## Riboflavin synthase (LOC100809163), Glycine max

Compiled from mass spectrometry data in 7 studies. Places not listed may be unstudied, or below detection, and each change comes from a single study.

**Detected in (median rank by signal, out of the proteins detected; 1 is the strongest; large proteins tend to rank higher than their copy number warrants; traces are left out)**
* leaf; rank 870 of 1900 (3 studies, 380 to 1000)
* root; rank 1600 of 5500 (1 study)
* alternative protein food; rank 1500 of 4300 (1 study)
* radicle; rank 1800 of 3100 (1 study)
* seed; rank 2100 of 3500 (1 study)